== Ngp – Neutrophilic granule protein, Rattus norvegicus [D3ZY96] ==

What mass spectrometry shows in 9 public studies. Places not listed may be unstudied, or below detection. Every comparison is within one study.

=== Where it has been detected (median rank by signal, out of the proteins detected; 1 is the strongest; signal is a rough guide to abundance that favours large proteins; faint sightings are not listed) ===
• blood — #140 of 1400 (1 study)
• lung — #1000 of 7600 (2 studies, 620 to 1500)
• skin — #510 of 780 (1 study)
• cochlea — #940 of 2000 (1 study)
• urine — #1100 of 1900 (1 study)

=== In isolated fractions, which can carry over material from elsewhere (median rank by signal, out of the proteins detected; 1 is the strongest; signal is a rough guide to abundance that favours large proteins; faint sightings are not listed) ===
• spleen, extracellular matrix extract — #110 of 480 (1 study)

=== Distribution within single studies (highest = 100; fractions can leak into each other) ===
• lung 100

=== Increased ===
• 4 h after 13.5 min ischemia-reperfusion vs early time point, without preconditioning [left ventricular myocardium of adult male Sprague-Dawley rats]: 5.1-fold (n=8)
• 3 h after oleic acid vs before treatment [lung tissue of rats]: 6.5-fold (n=3)
• 6 h after oleic acid vs before treatment [lung tissue of rats]: 7.1-fold (n=3)

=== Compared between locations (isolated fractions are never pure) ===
• defect callus with scaffold vs contralateral bone, non-diabetic rats, 21 days [femoral bone tissue of rats]: 2.3-fold lower (n=4)
• defect callus with scaffold vs contralateral bone, diabetic rats, 21 days [femoral bone tissue of rats]: 1.7-fold lower (n=4)
• lung vs kidney [Rattus norvegicus]: quantified only in lung (n=4)